MSMEG_1654 – Isocitrate dehydrogenase in Mycolicibacterium smegmatis

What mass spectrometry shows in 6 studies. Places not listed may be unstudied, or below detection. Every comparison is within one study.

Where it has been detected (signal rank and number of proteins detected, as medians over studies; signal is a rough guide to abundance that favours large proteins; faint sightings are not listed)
* cultured cells — #37 of 2600 (5 studies, 20 to 320)

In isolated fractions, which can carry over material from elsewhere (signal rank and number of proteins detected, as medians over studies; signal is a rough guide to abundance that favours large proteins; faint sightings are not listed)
* cultured cells, soluble fraction — #3 of 1600 (1 study)
* cultured cells, ribosomes — #49 of 3100 (1 study)